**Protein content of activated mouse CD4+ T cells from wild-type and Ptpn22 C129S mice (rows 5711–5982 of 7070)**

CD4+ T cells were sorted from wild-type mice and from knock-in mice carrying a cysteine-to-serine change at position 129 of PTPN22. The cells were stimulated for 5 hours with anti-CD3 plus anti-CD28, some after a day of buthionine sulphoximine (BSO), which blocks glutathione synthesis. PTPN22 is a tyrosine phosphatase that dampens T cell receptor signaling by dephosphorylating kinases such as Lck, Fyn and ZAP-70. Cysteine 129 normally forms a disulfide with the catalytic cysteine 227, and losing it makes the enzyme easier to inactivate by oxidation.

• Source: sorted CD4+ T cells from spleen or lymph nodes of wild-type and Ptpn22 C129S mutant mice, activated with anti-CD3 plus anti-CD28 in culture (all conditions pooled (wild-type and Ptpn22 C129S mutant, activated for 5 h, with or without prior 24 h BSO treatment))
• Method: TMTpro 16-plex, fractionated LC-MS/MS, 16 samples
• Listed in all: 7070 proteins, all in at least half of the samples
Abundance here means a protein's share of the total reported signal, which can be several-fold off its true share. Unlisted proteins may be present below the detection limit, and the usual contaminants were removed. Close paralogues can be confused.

| symbol | accession | protein name | abundance (ppm) |
| --- | --- | --- | --- |
| Mzb1 | Q9D8I1 | Marginal zone B- and B1-cell-specific protein | 6.2 |
| Trub2 | Q91WG3 | Pseudouridylate synthase TRUB2, mitochondrial | 6.2 |
| Aurkb | O70126 | Aurora kinase B | 6.2 |
| Cox7a2l | Q61387 | Cytochrome c oxidase subunit 7A2-like, mitochondrial | 6.2 |
| Ubac1 | Q8VDI7 | Ubiquitin-associated domain-containing protein 1 | 6.1 |
| Impact | O55091 | Protein IMPACT | 6.1 |
| Slfn8 | B1ARD8 | Schlafen family member 8 | 6.1 |
| H1-6 | Q07133 | Histone H1t | 6.1 |
| Enpp4 | Q8BTJ4 | Bis(5'-adenosyl)-triphosphatase enpp4 | 6.1 |
| Map3k1 | P53349 | Mitogen-activated protein kinase kinase kinase 1 | 6.1 |
| Otud5 | Q3U2S4 | OTU domain-containing protein 5 | 6.1 |
| Nudt18 | Q3U2V3 | 8-oxo-dGDP phosphatase NUDT18 | 6.1 |
| Cst3 | P21460 | Cystatin-C | 6.1 |
| Slx4 | Q6P1D7 | Structure-specific endonuclease subunit SLX4 | 6.1 |
| Ctnna1 | P26231 | Catenin alpha-1 | 6.1 |
| Dock9 | Q8BIK4 | Dedicator of cytokinesis protein 9 | 6.1 |
| Ndufa11 | Q9D8B4 | NADH dehydrogenase [ubiquinone] 1 alpha subcomplex subunit 11 | 6.1 |
| Tdg | P56581 | G/T mismatch-specific thymine DNA glycosylase | 6.1 |
| Smyd3 | Q9CWR2 | Histone-lysine N-methyltransferase SMYD3 | 6.1 |
| Pdrg1 | P59048 | p53 and DNA damage-regulated protein 1 | 6.1 |
| Tssc4 | Q9JHE7 | U5 small nuclear ribonucleoprotein TSSC4 | 6.1 |
| Dnase2 | P56542 | Deoxyribonuclease-2-alpha | 6.1 |
| Zfp53 | Q9Z117 | KRAB-containing zinc-finger protein KRAZ1 | 6.1 |
| L2hgdh | Q91YP0 | L-2-hydroxyglutarate dehydrogenase, mitochondrial | 6.1 |
| Dnaaf10 | Q8BGF3 | Dynein axonemal assembly factor 10 | 6 |
| Spryd7 | Q3TFQ1 | SPRY domain-containing protein 7 | 6 |
| Bdp1 | Q571C7 | Transcription factor TFIIIB component B'' homolog | 6 |
| Csad | Q9DBE0 | Cysteine sulfinic acid decarboxylase | 6 |
| Sec14l1 | A8Y5H7 | SEC14-like protein 1 | 6 |
| Flvcr1 | B2RXV4 | Choline/ethanolamine transporter FLVCR1 | 6 |
| Dcaf11 | Q91VU6 | DDB1- and CUL4-associated factor 11 | 6 |
| Sdhaf1 | Q3U276 | Succinate dehydrogenase assembly factor 1, mitochondrial | 6 |
| Mmrn1 | B2RPV6 | Multimerin-1 | 6 |
| Dnajc16 | Q80TN4 | DnaJ homolog subfamily C member 16 | 6 |
| Kifap3 | P70188 | Kinesin-associated protein 3 | 6 |
| Palld | Q9ET54 | Palladin | 6 |
| Tgfbrap1 | Q3UR70 | Transforming growth factor-beta receptor-associated protein 1 | 6 |
| Ddx59 | Q9DBN9 | Probable ATP-dependent RNA helicase DDX59 | 6 |
| Zfand1 | Q8BFR6 | AN1-type zinc finger protein 1 | 6 |
| Foxj2 | Q9ES18 | Forkhead box protein J2 | 6 |
| Retreg3 | Q9CQV4 | Reticulophagy regulator 3 | 6 |
| Med29 | Q9DB91 | Mediator of RNA polymerase II transcription subunit 29 | 6 |
| Atp9b | P98195 | Probable phospholipid-transporting ATPase IIB | 5.9 |
| Mrpl20 | Q9CQL4 | Large ribosomal subunit protein bL20m | 5.9 |
| Zfp217 | Q3U0X6 | Zinc finger protein 217 | 5.9 |
| Sla | Q60898 | Src-like-adapter | 5.9 |
| Sdccag8 | Q80UF4 | Serologically defined colon cancer antigen 8 homolog | 5.9 |
| Eif2ak3 | Q9Z2B5 | Eukaryotic translation initiation factor 2-alpha kinase 3 | 5.9 |
| Kif6 | E9PX57 | Kinesin-like protein | 5.9 |
| Prxl2b | Q9DB60 | Prostamide/prostaglandin F synthase | 5.9 |
| St6gal1 | Q64685 | Beta-galactoside alpha-2,6-sialyltransferase 1 | 5.9 |
| Kti12 | Q9D1R2 | Protein KTI12 homolog | 5.9 |
| Rbm15b | Q6PHZ5 | Putative RNA-binding protein 15B | 5.9 |
| Lta | P09225 | Lymphotoxin-alpha | 5.9 |
| Tprn | A2AI08 | Taperin | 5.9 |
| Rttn | Q8R4Y8 | Rotatin | 5.9 |
| Myh2 | G3UW82 | Myosin-2 | 5.9 |
| Mapre3 | Q6PER3 | Microtubule-associated protein RP/EB family member 3 | 5.9 |
| Sorbs1 | Q62417 | Sorbin and SH3 domain-containing protein 1 | 5.9 |
| Fbxl17 | Q9QZN1 | F-box/LRR-repeat protein 17 | 5.9 |
| Slc29a1 | Q9JIM1 | Equilibrative nucleoside transporter 1 | 5.9 |
| Mmaa | Q8C7H1 | Methylmalonic aciduria type A homolog, mitochondrial | 5.9 |
| Mrpl3 | Q99N95 | Large ribosomal subunit protein uL3m | 5.9 |
| Zscan21 | Q07231 | Zinc finger and SCAN domain-containing protein 21 | 5.9 |
| Map3k2 | Q61083 | Mitogen-activated protein kinase kinase kinase 2 | 5.8 |
| Pdlim7 | Q3TJD7 | PDZ and LIM domain protein 7 | 5.8 |
| Hdac10 | Q6P3E7 | Polyamine deacetylase HDAC10 | 5.8 |
| Ces2c | Q91WG0 | Acylcarnitine hydrolase | 5.8 |
| Arhgef3 | Q91X46 | Rho guanine nucleotide exchange factor 3 | 5.8 |
| Klk1 | P15947 | Kallikrein-1 | 5.8 |
| Rfxap | Q8VCG9 | Regulatory factor X-associated protein | 5.8 |
| Rassf4 | Q8CB96 | Ras association domain-containing protein 4 | 5.8 |
| Extl3 | Q9WVL6 | Exostosin-like 3 | 5.8 |
| Rbl1 | Q64701 | Retinoblastoma-like protein 1 | 5.8 |
| Msto1 | Q2YDW2 | Protein misato homolog 1 | 5.8 |
| Slc30a5 | Q8R4H9 | Proton-coupled zinc antiporter SLC30A5 | 5.8 |
| Pcgf5 | Q3UK78 | Polycomb group RING finger protein 5 | 5.8 |
| Hdac8 | Q8VH37 | Histone deacetylase 8 | 5.8 |
| Gpnmb | Q99P91 | Transmembrane glycoprotein NMB | 5.7 |
| Fcer1g | P20491 | High affinity immunoglobulin epsilon receptor subunit gamma | 5.7 |
| Scamp1 | Q8K021 | Secretory carrier-associated membrane protein 1 | 5.7 |
| Abracl | Q4KML4 | Costars family protein ABRACL | 5.7 |
| Casp8ap2 | Q9WUF3 | CASP8-associated protein 2 | 5.7 |
| Kpna3 | O35344 | Importin subunit alpha-4 | 5.7 |
| Tsc1 | Q9EP53 | Hamartin | 5.7 |
| Ldhd | Q7TNG8 | Probable D-lactate dehydrogenase, mitochondrial | 5.7 |
| Mafg | O54790 | Transcription factor MafG | 5.7 |
| Zmym5 | Q3U2E2 | Zinc finger MYM-type protein 5 | 5.7 |
| Aff1 | O88573 | AF4/FMR2 family member 1 | 5.7 |
| Kmt5a | Q2YDW7 | N-lysine methyltransferase KMT5A | 5.7 |
| Mms22l | B1AUR6 | Protein MMS22-like | 5.6 |
| Gfi1b | O70237 | Zinc finger protein Gfi-1b | 5.6 |
| Gtpbp10 | Q8K013 | GTP-binding protein 10 | 5.6 |
| Ggact | Q923B0 | Gamma-glutamylaminecyclotransferase | 5.6 |
| Fas | P25446 | Tumor necrosis factor receptor superfamily member 6 | 5.6 |
| Dennd6a | Q8BH65 | Protein DENND6A | 5.6 |
| Rce1 | P57791 | CAAX prenyl protease 2 | 5.6 |
| Zfp953 | Q3UPV7 | Uncharacterized protein | 5.6 |
| Itga1 | Q3V3R4 | Integrin alpha-1 | 5.6 |
| Laptm5 | Q61168 | Lysosomal-associated transmembrane protein 5 | 5.6 |
| Gatd1 | Q8BFQ8 | Glutamine amidotransferase-like class 1 domain-containing protein 1 | 5.6 |
| Hspa2 | P17156 | Heat shock-related 70 kDa protein 2 | 5.6 |
| Mkrn2 | Q9ERV1 | E3 ubiquitin-protein ligase makorin-2 | 5.6 |
| Aff3 | P51827 | AF4/FMR2 family member 3 | 5.6 |
| Notch1 | Q01705 | Neurogenic locus notch homolog protein 1 | 5.6 |
| Tbpl1 | P62340 | TATA box-binding protein-like 1 | 5.6 |
| Znf691 | Q3TDE8 | Zinc finger protein 691 | 5.6 |
| Tbc1d31 | Q6NXY1 | TBC1 domain family member 31 | 5.5 |
| Ttc17 | E9PVB5 | Tetratricopeptide repeat protein 17 | 5.5 |
| Ankh | Q9JHZ2 | Mineralization regulator ANKH | 5.5 |
| Lrrc57 | Q9D1G5 | Leucine-rich repeat-containing protein 57 | 5.5 |
| Dynlt1 | P51807 | Dynein light chain Tctex-type 1 | 5.5 |
| Polr2i | P60898 | DNA-directed RNA polymerase II subunit RPB9 | 5.5 |
| Casp9 | Q8C3Q9 | Caspase-9 | 5.5 |
| Haspin | Q9Z0R0 | Serine/threonine-protein kinase haspin | 5.5 |
| Gpn1 | Q8VCE2 | GPN-loop GTPase 1 | 5.5 |
| Slc38a9 | Q8BGD6 | Neutral amino acid transporter 9 | 5.5 |
| Yeats2 | Q3TUF7 | YEATS domain-containing protein 2 | 5.5 |
| Fam151b | D3YUE4 | Protein FAM151B | 5.5 |
| Scnm1 | Q8K136 | Sodium channel modifier 1 | 5.5 |
| Cttn | Q60598 | Src substrate cortactin | 5.5 |
| Tmem115 | Q9WUH1 | Transmembrane protein 115 | 5.5 |
| Hectd4 | E9Q2E4 | HECT domain E3 ubiquitin protein ligase 4 | 5.5 |
| Dag1 | Q62165 | Dystroglycan 1 | 5.5 |
| Mindy2 | Q6PDI6 | Ubiquitin carboxyl-terminal hydrolase MINDY-2 | 5.5 |
| Nptn | P97300 | Neuroplastin | 5.5 |
| Timm17b | Q9Z0V7 | Mitochondrial import inner membrane translocase subunit Tim17-B | 5.5 |
| Ammecr1l/Ammecr1 | Q8JZZ6 | AMMECR1-like protein | 5.4 |
| Rnf214 | Q8BFU3 | RING finger protein 214 | 5.4 |
| Stk16 | O88697 | Serine/threonine-protein kinase 16 | 5.4 |
| Coq7 | P97478 | NADPH-dependent 3-demethoxyubiquinone 3-hydroxylase, mitochondrial | 5.4 |
| Alkbh3 | Q8K1E6 | Alpha-ketoglutarate-dependent dioxygenase alkB homolog 3 | 5.4 |
| Ggnbp2 | Q5SV77 | Gametogenetin-binding protein 2 | 5.4 |
| Lin54 | Q571G4 | Protein lin-54 homolog | 5.4 |
| Clu | Q06890 | Clusterin | 5.4 |
| Rgl2 | Q61193 | Ral guanine nucleotide dissociation stimulator-like 2 | 5.4 |
| Qtrt1 | Q9JMA2 | Queuine tRNA-ribosyltransferase catalytic subunit 1 | 5.4 |
| Zdhhc6 | Q9CPV7 | Palmitoyltransferase ZDHHC6 | 5.4 |
| Bloc1s1 | O55102 | Biogenesis of lysosome-related organelles complex 1 subunit 1 | 5.4 |
| Ubap1 | Q8BH48 | Ubiquitin-associated protein 1 | 5.4 |
| Arhgap12 | Q8C0D4 | Rho GTPase-activating protein 12 | 5.4 |
| Cyb5r4 | Q3TDX8 | Cytochrome b5 reductase 4 | 5.4 |
| Mapk11 | Q9WUI1 | Mitogen-activated protein kinase 11 | 5.4 |
| Chmp7 | Q8R1T1 | Charged multivesicular body protein 7 | 5.4 |
| Zdhhc18 | Q5Y5T2 | Palmitoyltransferase ZDHHC18 | 5.4 |
| Mfsd5 | Q921Y4 | Molybdate-anion transporter | 5.4 |
| Mlkl | Q9D2Y4 | Mixed lineage kinase domain-like protein | 5.4 |
| Klf2 | Q60843 | Krueppel-like factor 2 | 5.4 |
| Gprin3 | Q8BWS5 | G protein-regulated inducer of neurite outgrowth 3 | 5.3 |
| Creg1 | O88668 | Protein CREG1 | 5.3 |
| Tstd3 | Q9D0B5 | Thiosulfate sulfurtransferase/rhodanese-like domain-containing protein 3 | 5.3 |
| Ankrd40 | Q5SUE8 | Ankyrin repeat domain-containing protein 40 | 5.3 |
| Dph1 | Q5NCQ5 | 2-(3-amino-3-carboxypropyl)histidine synthase subunit 1 | 5.3 |
| Epn1 | Q80VP1 | Epsin-1 | 5.3 |
| Ndufaf6 | A2AIL4 | NADH dehydrogenase (ubiquinone) complex I, assembly factor 6 | 5.3 |
| Prorp | Q8JZY4 | Mitochondrial ribonuclease P catalytic subunit | 5.3 |
| Ift27 | Q9D0P8 | Intraflagellar transport protein 27 homolog | 5.3 |
| Bahd1 | Q497V6 | Bromo adjacent homology domain-containing 1 protein | 5.3 |
| Zfp36l2 | P23949 | mRNA decay activator protein ZFP36L2 | 5.3 |
| Ap5b1 | Q3TAP4 | AP-5 complex subunit beta-1 | 5.3 |
| Trappc14 | Q3UTZ3 | Trafficking protein particle complex subunit 14 | 5.3 |
| Coa5 | Q99M07 | Cytochrome c oxidase assembly factor 5 | 5.3 |
| Elp6 | Q8BK75 | Elongator complex protein 6 | 5.3 |
| FRRS1 | Q8K385 | Ferric-chelate reductase 1 | 5.3 |
| Kctd12 | Q6WVG3 | BTB/POZ domain-containing protein KCTD12 | 5.3 |
| Tcf12 | Q61286 | Transcription factor 12 | 5.2 |
| Tmem222 | Q8BVA2 | Transmembrane protein 222 | 5.2 |
| Pde4a | O89084 | 3',5'-cyclic-AMP phosphodiesterase 4A | 5.2 |
| Cry1 | P97784 | Cryptochrome-1 | 5.2 |
| Zfp433 | F7AFE4 | Zinc finger protein 433 | 5.2 |
| Add2 | Q9QYB8 | Beta-adducin | 5.2 |
| Eef2k | O08796 | Eukaryotic elongation factor 2 kinase | 5.2 |
| D17h6s53e | Q9Z1R4 | Uncharacterized protein C6orf47 homolog | 5.2 |
| Rnf220 | Q6PDX6 | E3 ubiquitin-protein ligase Rnf220 | 5.2 |
| Ift80 | Q8K057 | Intraflagellar transport protein 80 homolog | 5.2 |
| Alms1 | Q8K4E0 | Centrosome-associated protein ALMS1 | 5.2 |
| Slc38a10 | Q5I012 | Solute carrier family 38 member 10 | 5.2 |
| Mrpl40 | Q9Z2Q5 | Large ribosomal subunit protein mL40 | 5.2 |
| Tarbp1 | E9Q368 | tRNA (guanosine(18)-2'-O)-methyltransferase TARBP1 | 5.2 |
| Rspry1 | Q8BVR6 | RING finger and SPRY domain-containing protein 1 | 5.2 |
| Maml2 | F6U238 | Mastermind like transcriptional coactivator 2 | 5.2 |
| Nudt14 | Q9D142 | Uridine diphosphate glucose pyrophosphatase NUDT14 | 5.2 |
| St8sia6 | Q8K4T1 | Alpha-2,8-sialyltransferase 8F | 5.2 |
| Igfbp2 | P47877 | Insulin-like growth factor-binding protein 2 | 5.2 |
| Actn3 | O88990 | Alpha-actinin-3 | 5.2 |
| Foxn3 | Q499D0 | Forkhead box protein N3 | 5.2 |
| Nedd4l | Q8CFI0 | E3 ubiquitin-protein ligase NEDD4-like | 5.2 |
| Cenpi | Q8K1K4 | Centromere protein I | 5.2 |
| Trdmt1 | O55055 | tRNA (cytosine(38)-C(5))-methyltransferase | 5.1 |
| Vma21 | Q78T54 | Vacuolar ATPase assembly integral membrane protein Vma21 | 5.1 |
| Fut11 | Q8BHC9 | GDP-fucose protein O-fucosyltransferase 4 | 5.1 |
| Dusp28 | Q8BTR5 | Dual specificity phosphatase 28 | 5.1 |
| Adat3 | Q6PAT0 | Probable inactive tRNA-specific adenosine deaminase-like protein 3 | 5.1 |
| Dhodh | O35435 | Dihydroorotate dehydrogenase (quinone), mitochondrial | 5.1 |
| Yju2b | Q9D516 | Probable splicing factor YJU2B | 5.1 |
| Zfp597 | E9Q6S0 | Zinc finger protein 597 | 5.1 |
| Smad5 | P97454 | Mothers against decapentaplegic homolog 5 | 5.1 |
| Kif20b | Q80WE4 | Kinesin-like protein KIF20B | 5.1 |
| Mid1 | O70583 | E3 ubiquitin-protein ligase Midline-1 | 5.1 |
| Dhcr24 | Q8VCH6 | Delta(24)-sterol reductase | 5.1 |
| Znf654 | Q9DAU9 | Zinc finger protein 654 | 5.1 |
| Brat1 | Q8C3R1 | Integrator complex assembly factor BRAT1 | 5.1 |
| Slc17a5 | Q8BN82 | Sialin | 5.1 |
| Mto1 | Q923Z3 | 5-taurinomethyluridine-[tRNA] synthase subunit MTO1, mitochondrial | 5.1 |
| F10 | O88947 | Coagulation factor X | 5.1 |
| Tjp1 | P39447 | Tight junction protein 1 | 5.1 |
| Tpcn1 | Q9EQJ0 | Two pore calcium channel protein 1 | 5.1 |
| Il4r | P16382 | Interleukin-4 receptor subunit alpha | 5.1 |
| Enpp1 | P06802 | Ectonucleotide pyrophosphatase/phosphodiesterase family member 1 | 5.1 |
| Pim1 | P06803 | Serine/threonine-protein kinase pim-1 | 5.1 |
| Q9CYI0 | Q9CYI0 | Protein Njmu-R1 | 5.1 |
| Cnot6 | Q8K3P5 | CCR4-NOT transcription complex subunit 6 | 5.1 |
| Zeb2 | Q9R0G7 | Zinc finger E-box-binding homeobox 2 | 5 |
| Ppic | P30412 | Peptidyl-prolyl cis-trans isomerase C | 5 |
| Ppbp | Q9EQI5 | Chemokine subfamily B Cys-X-Cys | 5 |
| Acox1 | Q9R0H0 | Peroxisomal acyl-coenzyme A oxidase 1 | 5 |
| Pyroxd1 | Q3TMV7 | Pyridine nucleotide-disulfide oxidoreductase domain-containing protein 1 | 5 |
| Zbtb44 | Q8R0A2 | Zinc finger and BTB domain-containing protein 44 | 5 |
| Med11 | Q9D8C6 | Mediator of RNA polymerase II transcription subunit 11 | 5 |
| Lyrm7 | Q9DA03 | Complex III assembly factor LYRM7 | 5 |
| Ppp6r2 | Q8R3Q2 | Serine/threonine-protein phosphatase 6 regulatory subunit 2 | 5 |
| Tmem14c | Q9CQN6 | Transmembrane protein 14C | 5 |
| Bcl6 | P41183 | B-cell lymphoma 6 protein homolog | 5 |
| Arfip2 | Q8K221 | Arfaptin-2 | 5 |
| Nagpa | Q8BJ48 | N-acetylglucosamine-1-phosphodiester alpha-N-acetylglucosaminidase | 5 |
| Tmcc1 | Q69ZZ6 | Transmembrane and coiled-coil domains protein 1 | 5 |
| Racgap1 | Q9WVM1 | Rac GTPase-activating protein 1 | 5 |
| Ypel5 | P62700 | Protein yippee-like 5 | 5 |
| Adck5 | Q80V03 | Uncharacterized aarF domain-containing protein kinase 5 | 4.9 |
| Cep20 | Q9CZS3 | Centrosomal protein 20 | 4.9 |
| Washc3 | Q9CR27 | WASH complex subunit 3 | 4.9 |
| Edem2 | Q8BJT9 | ER degradation-enhancing alpha-mannosidase-like protein 2 | 4.9 |
| Stbd1 | Q8C7E7 | Starch-binding domain-containing protein 1 | 4.9 |
| Znf526 | Q8BI66 | Zinc finger protein 526 | 4.9 |
| Ptgis | O35074 | Prostacyclin synthase | 4.9 |
| Trim27 | Q62158 | Zinc finger protein RFP | 4.9 |
| Egr2 | P08152 | E3 SUMO-protein ligase EGR2 | 4.9 |
| Heatr5a | Q5PRF0 | HEAT repeat-containing protein 5A | 4.9 |
| Fam169b | Q8CHT6 | Protein FAM169B | 4.9 |
| Smpdl3a | P70158 | Cyclic GMP-AMP phosphodiesterase SMPDL3A | 4.9 |
| Ice2 | Q3UZ18 | Little elongation complex subunit 2 | 4.9 |
| Aldh1l1 | Q8R0Y6 | Cytosolic 10-formyltetrahydrofolate dehydrogenase | 4.9 |
| Plscr1 | Q9JJ00 | Phospholipid scramblase 1 | 4.9 |
| Ptpn18 | Q61152 | Tyrosine-protein phosphatase non-receptor type 18 | 4.9 |
| Brwd1 | Q921C3 | Bromodomain and WD repeat-containing protein 1 | 4.9 |
| Mctp2 | Q5RJH2 | Multiple C2 and transmembrane domain-containing protein 2 | 4.9 |
| Adss1 | P28650 | Adenylosuccinate synthetase isozyme 1 | 4.9 |
| Tfcp2 | Q9ERA0 | Alpha-globin transcription factor CP2 | 4.9 |
| Lrrc8d | Q8BGR2 | Volume-regulated anion channel subunit LRRC8D | 4.9 |
| Ccdc186 | Q8C9S4 | Coiled-coil domain-containing protein 186 | 4.9 |
| Antkmt | Q501J2 | Adenine nucleotide translocase lysine N-methyltransferase | 4.9 |
| Pinx1 | Q9CZX5 | PIN2/TERF1-interacting telomerase inhibitor 1 | 4.9 |
| Tasor2 | Q5DTT3 | Protein TASOR 2 | 4.9 |
| Macir | Q8VEB3 | Macrophage immunometabolism regulator | 4.9 |
| Cd79a | P11911 | B-cell antigen receptor complex-associated protein alpha chain | 4.9 |
| Thap4 | Q6P3Z3 | Peroxynitrite isomerase THAP4 | 4.8 |
| Pax5/Pax2 | Q02650 | Paired box protein Pax-5 | 4.8 |
| Plekha1 | Q8BUL6 | Pleckstrin homology domain-containing family A member 1 | 4.8 |
| Ubxn2a | Q99KJ0 | UBX domain-containing protein 2A | 4.8 |
| Trav9d-3 | A0A075B695 | T cell receptor alpha variable 9D-3 | 4.8 |
| Ids | Q08890 | Iduronate 2-sulfatase | 4.8 |
| D3Ertd751e | Q8BGN2 | UPF0462 protein C4orf33 homolog | 4.8 |
| Phactr4 | Q501J7 | Phosphatase and actin regulator 4 | 4.8 |
| Polr1h | Q791N7 | DNA-directed RNA polymerase I subunit RPA12 | 4.8 |
| Zfp644 | E9QA22 | Zinc finger protein 644 | 4.8 |
| Coq4 | Q8BGB8 | Ubiquinone biosynthesis protein COQ4 homolog, mitochondrial | 4.8 |
| Atn1 | O35126 | Atrophin-1 | 4.8 |
| Birc3 | O08863 | Baculoviral IAP repeat-containing protein 3 | 4.8 |
| Scaper | F8VQ70 | S phase cyclin A-associated protein in the ER | 4.8 |
| Asxl2 | Q8BZ32 | Putative Polycomb group protein ASXL2 | 4.8 |
| Fbxo3 | Q9DC63 | F-box only protein 3 | 4.8 |
| Gnptg | Q6S5C2 | N-acetylglucosamine-1-phosphotransferase subunit gamma | 4.8 |